bopN Putative outer protein N OS, Bordetella pertussis

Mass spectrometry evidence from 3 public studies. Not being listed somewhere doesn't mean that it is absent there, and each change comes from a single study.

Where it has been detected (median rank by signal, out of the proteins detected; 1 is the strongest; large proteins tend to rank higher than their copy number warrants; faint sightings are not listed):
* cultured cells	rank 510 of 1400 (1 study)

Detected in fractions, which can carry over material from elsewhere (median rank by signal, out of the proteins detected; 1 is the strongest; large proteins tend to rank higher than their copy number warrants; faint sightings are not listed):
* cultured cells, culture medium	rank 39 of 710 (1 study)

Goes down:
* Bordetella pertussis Tohama I cultured in Steiner-Scholte medium | hfq deletion vs wild type, both in iron-depleted medium | quantified only in WT iron-depleted (n=4)
* TCA-precipitated culture supernatant of Bordetella pertussis Tohama I grown in Stainer-Scholte medium | JN1 rplN 5'-UTR mutant vs wild type | quantified only in Wild type (n=3)
* Bordetella pertussis Tohama I cells grown in Stainer-Scholte medium | 50 mM MgSO4 modulating conditions vs non-modulating conditions, in wild type | 3x (n=5)